## rex Redox-sensing transcriptional repressor Rex, Streptomyces coelicolor

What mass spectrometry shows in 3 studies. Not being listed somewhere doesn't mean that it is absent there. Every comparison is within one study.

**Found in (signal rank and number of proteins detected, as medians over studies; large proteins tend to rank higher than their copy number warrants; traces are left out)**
- cultured cells [rank 960 of 1900 (2 studies, 710 to 1200)]

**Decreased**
- Streptomyces coelicolor colonies grown on SFM agar | strain 2H1I vs wild type | 1.9-fold (n=3)
- Streptomyces coelicolor colonies grown on SFM agar | strain 8H1B vs wild type | 2.5-fold (n=3)